Bcr Breakpoint cluster region protein, Mus musculus

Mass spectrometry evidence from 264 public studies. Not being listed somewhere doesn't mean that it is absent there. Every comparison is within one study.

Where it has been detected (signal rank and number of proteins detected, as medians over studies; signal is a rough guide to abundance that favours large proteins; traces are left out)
lung adenocarcinoma cells — rank 360 of 5500 (1 study)
bone marrow inflammatory monocytes — rank 560 of 6700 (1 study)
tendon — rank 400 of 2300 (1 study)
thalamus — rank 1100 of 8800 (1 study)
striatum — rank 860 of 5100 (9 studies, middle half 770 to 1200)
forearm bone — rank 1200 of 6400 (1 study)
astrocytes — rank 1500 of 6800 (2 studies, 760 to 2300)
visceral adipose tissue — rank 1800 of 8700 (1 study)
forebrain excitatory neurons — rank 1300 of 4700 (1 study)
embryonic cerebral cortex — rank 1500 of 6200 (2 studies, 820 to 2200)
prefrontal cortex — rank 1500 of 5600 (4 studies, 960 to 2200)
Purkinje cells — rank 1100 of 2600 (1 study)
cortical neurons — rank 1600 of 5800 (6 studies, 470 to 2600)
subcutaneous adipose tissue — rank 2000 of 8700 (1 study)
mast cells — rank 1700 of 6600 (1 study)
femur — rank 1700 of 6200 (1 study)
embryo head — rank 1900 of 7400 (1 study)
corpus callosum — rank 1500 of 5100 (2 studies, 1400 to 1700)
kidney glomerulus — rank 2100 of 8800 (1 study)
MIN6 cells — rank 1700 of 5600 (2 studies, 1600 to 1800)
cerebral cortex — rank 1900 of 6300 (11 studies, middle half 1600 to 2900)
cortical neurons (Mus musculus with West Nile virus) — rank 1700 of 4800 (1 study)
cortical GFP-negative cells — rank 1700 of 4700 (1 study)
dentate gyrus — rank 1800 of 4700 (1 study)
ML-1 cells — rank 2200 of 7000 (1 study)
brain — rank 1900 of 5500 (38 studies, middle half 1400 to 2300)
intestinal crypts — rank 1700 of 4100 (1 study)
primary neurons — rank 2600 of 9200 (1 study)
hippocampus — rank 1900 of 4800 (30 studies, middle half 1500 to 2300)
nucleus accumbens — rank 1700 of 3600 (2 studies, 840 to 2500)
frontal cortex — rank 2100 of 5400 (2 studies, 1500 to 2600)
cortical astrocytes — rank 2300 of 6500 (1 study)
bEnd.3 cells — rank 2100 of 5300 (2 studies, 1900 to 2300)
midbrain — rank 2000 of 5100 (1 study)
olfactory bulb — rank 2200 of 5200 (2 studies, 1500 to 2800)
hypothalamus — rank 2400 of 6300 (5 studies, 1400 to 3300)
lung fibroblasts — rank 2600 of 7100 (1 study)
MH22a cells — rank 2500 of 6300 (1 study)
forebrain — rank 2800 of 7600 (1 study)
cortex — rank 2200 of 4200 (1 study)
hippocampal neurons — rank 2900 of 7300 (2 studies, 2400 to 3300)
neocortex — rank 2500 of 5100 (1 study)
blood progenitor cells — rank 3100 of 8300 (1 study)
iKras PDAC cells — rank 2500 of 5100 (1 study)
aorta — rank 2500 of 4800 (1 study)
colon (Mus musculus with Citrobacter rodentium) — rank 2500 of 4700 (1 study)
glomeruli — rank 3500 of 9700 (1 study)
cultured hippocampal neurons — rank 2400 of 4400 (1 study)
retina — rank 2500 of 4800 (7 studies, 1300 to 4300)
E0771 cells — rank 2900 of 6000 (1 study)
spinal cord neural stem cells — rank 2700 of 5400 (1 study)
inhibitory forebrain neurons — rank 2400 of 3800 (1 study)
pancreatic islets — rank 3300 of 7200 (4 studies, 3100 to 3800)
cortico-hippocampal neurons — rank 2400 of 3800 (1 study)
CD8+ T cells — rank 3300 of 6900 (5 studies, 690 to 5300)
cerebellum — rank 3100 of 6000 (7 studies, 1700 to 3900)
skin fibroblasts — rank 3000 of 5400 (1 study)
podocytes — rank 3500 of 7400 (1 study)
NSC-34 cells — rank 3300 of 6300 (1 study)
tenocytes — rank 3300 of 6200 (1 study)
pancreas — rank 3600 of 7400 (2 studies, 2600 to 4600)
neural retina — rank 3400 of 6200 (2 studies, 2900 to 3800)
cytotoxic T cells — rank 3500 of 6600 (5 studies, 2000 to 3900)
Neuro-2a cells — rank 3700 of 7200 (2 studies, 3200 to 4200)
somites — rank 3700 of 7500 (1 study)
kidney — rank 3600 of 6800 (5 studies, 2600 to 4600)
spinal cord — rank 3200 of 5300 (2 studies, 2100 to 4200)
mini-oocytes — rank 3400 of 6000 (1 study)
Th2 cells — rank 3800 of 7100 (1 study)
kidney medullary cells — rank 2900 of 4200 (1 study)
posterior presomitic mesoderm — rank 3900 of 7400 (1 study)
anterior presomitic mesoderm — rank 3900 of 7500 (1 study)
lung — rank 3800 of 6800 (8 studies, middle half 3200 to 4100)
thoracic aorta — rank 4100 of 7900 (1 study)
liver — rank 3900 of 7000 (17 studies, middle half 3100 to 4600)
dorsal root ganglion — rank 4300 of 8800 (2 studies, 3500 to 5100)
small cell lung cancer cells — rank 3600 of 5700 (1 study)
embryonic stem cells — rank 3700 of 6400 (3 studies, 530 to 3800)
colon epithelial cells — rank 3700 of 6200 (2 studies, 2700 to 4700)
bone marrow — rank 3800 of 6200 (1 study)
fibroblasts — rank 4300 of 7900 (1 study)
B16-F10 cells — rank 4200 of 7400 (1 study)
hematopoietic progenitor cells — rank 4000 of 6600 (1 study)
small intestine — rank 3800 of 6000 (2 studies, 3200 to 4500)
cancer-associated fibroblasts — rank 3700 of 5500 (1 study)
embryonic fibroblasts — rank 4100 of 6900 (12 studies, middle half 3000 to 4300)
hepatocytes — rank 4400 of 7700 (2 studies, 3900 to 4900)
kidney tubules — rank 3900 of 6100 (2 studies, 3900 to 4000)
pancreatic cancer cells — rank 4300 of 7100 (1 study)
large intestine — rank 4400 of 7300 (1 study)
spermatogonia — rank 4400 of 7300 (1 study)
T cells — rank 4200 of 6800 (2 studies, 4200 to 4300)
stomach — rank 4400 of 7400 (2 studies, 3800 to 5100)
Hepa 1-6 cells — rank 4600 of 7800 (1 study)
C2C12 cells — rank 4600 of 7200 (1 study)
sciatic nerve — rank 4600 of 7000 (3 studies, 3900 to 4600)
thymus — rank 4900 of 8000 (1 study)
hepatoma cells — rank 5200 of 8600 (1 study)
colon — rank 5200 of 8200 (4 studies, 2200 to 5500)
spinal cord stem cell cultures — rank 5100 of 7700 (1 study)
spleen — rank 5300 of 8100 (3 studies, 4100 to 6100)
testis — rank 6300 of 9600 (2 studies, 5600 to 7000)

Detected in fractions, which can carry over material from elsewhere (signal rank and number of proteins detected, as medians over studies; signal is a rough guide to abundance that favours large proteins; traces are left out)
cerebral cortex, synaptoneurosomes — rank 820 of 8600 (1 study)
hippocampus, cytosol — rank 980 of 7800 (1 study)
cerebral cortex, cytosol — rank 1100 of 8200 (1 study)
cerebral cortex, synaptosomes — rank 1300 of 8100 (1 study)
hippocampus, synaptosomes — rank 1400 of 8100 (1 study)
brain, membranes — rank 1000 of 4200 (2 studies, 940 to 1100)
striatum, synaptosomes — rank 2000 of 7800 (1 study)
bone marrow, cytoplasm — rank 2300 of 8000 (1 study)

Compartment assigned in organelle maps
plasma membrane (UniProt gives postsynaptic density and cell projection) — E14TG2a cells

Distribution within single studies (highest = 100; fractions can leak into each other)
brain 100, liver 42, kidney 36
brain 100, liver 54, kidney 49
brain 100, lung 53, small intestine 44, stomach 42, down to gonadal adipose tissue 26
dorsal spinal cord 100, sciatic nerve 62, dorsal root ganglion 41
fractions of neural stem cells: cytosol 100, whole 84, nucleus 38
striatum 100, frontal cortex 87, hippocampus 84, olfactory bulb 77, down to cerebellum 39

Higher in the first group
Myc knockout vs control, in splenic follicular B cells from mice, sorted and activated in culture with anti-IgM and IL-4 for 24 h: 2.3x (n=3)
TLR9 ligand added vs none, in Rock1 knockout B cells stimulated with anti-IgM and anti-CD40, in splenic CD23+ B cells from mice, purified and stimulated in vitro: 1.5x (n=4)
Dot1l knockout vs wild type, in mouse CD8 T cells activated and expanded in culture for 8 days: 1.9x (n=4)
ethanol vs untreated, in Bbs4 knockout cells, in mouse kidney medullary (KM) cells: 2.5x (n=3)
32 °C vs 37 °C, both in 350 mOsm/l medium, in quiescent primary lung fibroblasts from mice, grown to confluence in culture: 1.3x (n=2)
E15.5 vs E14, in neocortex lysate of CD-1 mice: 3.2x (n=3)

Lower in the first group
Compound 27 Elovl1 inhibitor (7 days) vs vehicle, in membrane fraction of bone marrow cells from INR leukemic mice co-cultured with bone marrow endothelial cells: 1.6x (n=3)
leukemia with heterozygous mutant IL7R vs control pro/pre-B cells, in sorted CD45-intermediate B220-intermediate IgM-negative pro- and pre-B cell precursors from bone marrow of mice: 1.6x (n=3)
high-fat diet vs normal chow diet, in interscapular brown adipose tissue of mice: 1.3x (n=4)
wild-type C. rodentium-attached cells (6 dpi) vs uninfected, in EpCAM+ colonic epithelial cells sorted from distal colon of C57BL/6 mice: 2.2x (n=3)
CRM12 C. rodentium-attached cells (6 dpi) vs uninfected, in EpCAM+ colonic epithelial cells sorted from distal colon of C57BL/6 mice: 2.1x (n=3)
C. rodentium-attached vs non-attached cells, CRM12 infection at 6 dpi, in EpCAM+ colonic epithelial cells sorted from distal colon of C57BL/6 mice: 1.3x (n=3)
ZNG1 mutant vs wild type, both with Beng50, in cultured mouse cells with mutant ZNG1 vs cultured mouse cells with wild-type ZNG1: 2x (n=4)
Usp30 knockout vs wild type, both restimulated with anti-CD3 for 4.5 h plus cycloheximide, in in vitro activated cytotoxic T lymphocytes from mouse, maintained in IL-2: 1.6x (n=4)
CYLD-deficient vs wild-type, day 3 of reprogramming, in mouse embryonic fibroblasts and early iPSC colonies during reprogramming with Yamanaka factors: 1.6x (n=3)
CYLD-deficient vs wild-type, day 4 of reprogramming, in mouse embryonic fibroblasts and early iPSC colonies during reprogramming with Yamanaka factors: 1.8x (n=3)
Clpp knockout vs control, both with non-targeting siRNA, in immortalized mouse embryonic fibroblasts: quantified only in control (n=3)
Clpp knockout plus Lonp1 knockdown vs control, in immortalized mouse embryonic fibroblasts: quantified only in control (n=3)

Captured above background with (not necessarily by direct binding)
anti-MYT1L pull-down vs IgG control, in wild-type mice, in immunoprecipitates from brain hemispheres of newborn (P0) mice: 1700x (n=3)
Myc-BirA*-TRIM9 deltaRING pull-down vs Myc-BirA* alone, in streptavidin pull-downs of biotinylated proteins from cultured mouse embryonic cortical neurons: 2x (n=2)
Myc-BirA*-TRIM67 deltaRING pull-down vs Myc-BirA* alone, in streptavidin pull-downs of biotinylated proteins from cultured mouse embryonic cortical neurons: 2.2x (n=2)

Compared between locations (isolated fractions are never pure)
isolated brain endothelial cells vs full brain tissue, in Mus musculus: 95x lower (n=4)
cerebellum vs hippocampus, males, in Mus musculus synaptic membranes: 2x lower (n=4)
cerebellum vs frontal cortex, in Mus musculus: 2.3x lower (n=8)
GFP-positive interneurons vs GFP-negative cells, both sham, in Mus musculus: 2.4x higher (n=6)
dorsal spinal cord vs dorsal root ganglia, in Mus musculus: 2.5x higher (n=6)
kidney vs brain, in Mus musculus: 2.8x lower (n=2)
kidney vs brain, in Mus musculus: 2.1x lower (n=2)
kidney vs liver, ZT10, in Mus musculus nuclear extract: 1.8x higher (n=3)
liver vs brain, in Mus musculus: 2.4x lower (n=2)
liver vs brain, in Mus musculus: 1.9x lower (n=2)
nucleus vs whole cell input, in mouse neural stem cells: 2.2x lower (n=4)
nucleus vs cytosol, in mouse neural stem cells: 2.5x lower (n=4)
pDC vs cDC1, in Mus musculus: quantified only in pDC (n=4)

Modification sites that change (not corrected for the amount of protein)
S1044 phosphorylation (Q6PAJ1): high KCl (56 mM, 5 min) vs low KCl (5.6 mM, 5 min), in cultured hippocampal neurons from mouse embryos (DIV21): 1.5x higher (n=4)
S122 phosphorylation (Q6PAJ1): TNF vs untreated, both insulin-stimulated, in mouse 3T3-L1 adipocytes differentiated in culture: 1.7x higher (n=4)
S122 phosphorylation (Q6PAJ1): 32 °C vs 37 °C, both in 350 mOsm/l medium, in quiescent primary lung fibroblasts from mice, grown to confluence in culture: 1.4x higher (n=2)
S1263 phosphorylation (Q6PAJ1): Fgfr2 lacking exon 18 overexpression vs GFP, in mouse NMuMG mammary epithelial cells stably expressing the indicated construct: quantified only in GFP control (n=4)
S170 phosphorylation (Q6PAJ1): high KCl (56 mM, 5 min) vs low KCl (5.6 mM, 5 min), in cultured hippocampal neurons from mouse embryos (DIV21): 2.5x higher (n=4)
S236 phosphorylation (Q6PAJ1): insulin (100 nM, 10 min) vs no insulin, in dexamethasone-treated cells, in mouse 3T3-L1 adipocytes differentiated in culture: 4.4x higher (n=4)
S239 phosphorylation (Q6PAJ1): 32 °C vs 37 °C, both in 350 mOsm/l medium, in quiescent primary lung fibroblasts from mice, grown to confluence in culture: 1.5x lower (n=2)
S356 phosphorylation (Q6PAJ1): 32 °C vs 37 °C, both in 350 mOsm/l medium, in quiescent primary lung fibroblasts from mice, grown to confluence in culture: 1.7x higher (n=2)
S461 phosphorylation (Q6PAJ1): chronic insulin vs untreated, both insulin-stimulated, in mouse 3T3-L1 adipocytes differentiated in culture: 2.2x lower (n=4)
S461 phosphorylation (Q6PAJ1): dexamethasone vs untreated, both insulin-stimulated, in mouse 3T3-L1 adipocytes differentiated in culture: 1.7x lower (n=4)
S461 phosphorylation (Q6PAJ1): dexamethasone vs untreated, both unstimulated, in mouse 3T3-L1 adipocytes differentiated in culture: 2.3x lower (n=4)
S461 phosphorylation (Q6PAJ1): TrkC D240A;D242A knock-in vs wild type, in cortex of 4-6 week-old mice: 2.3x lower (n=4)
S461 phosphorylation (Q6PAJ1): long-acting glucagon analogue vs vehicle, chow diet, in liver of mice: 1.7x lower (n=4)
S461 phosphorylation (Q6PAJ1): BVD-523 vs no inhibitor, Erk1 R84S, day 3, in mouse NIH3T3 cell clones stably expressing human Erk1: 2.1x higher (n=3)
S461 phosphorylation (Q6PAJ1): low dose SKF vs vehicle, in striatum of mice: 27x higher (n=4)
S475 phosphorylation (Q6PAJ1): 450 mOsm/l medium vs 350 mOsm/l control, both at 37 °C, in quiescent primary lung fibroblasts from mice, grown to confluence in culture: 1.6x higher (n=2)
S475 phosphorylation (Q6PAJ1): norepinephrine (30 min) vs untreated, in isolated pancreatic islets of mice: 1.4x lower (n=3)
S697 phosphorylation (Q6PAJ1): norepinephrine (30 min) vs untreated, in isolated pancreatic islets of mice: 1.5x lower (n=3)
S697 phosphorylation (Q6PAJ1): low dose SKF vs vehicle, in striatum of mice: quantified only in vehicle (n=4)
Y178 phosphorylation (Q6PAJ1): Fgfr2 lacking exon 18 overexpression vs GFP, in mouse NMuMG mammary epithelial cells stably expressing the indicated construct: quantified only in Fgfr2-dE18 (n=4)
Y178 phosphorylation (Q6PAJ1): Fgfr2 lacking exon 18 vs full-length Fgfr2, in mouse NMuMG mammary epithelial cells stably expressing the indicated construct: quantified only in Fgfr2-dE18 (n=4)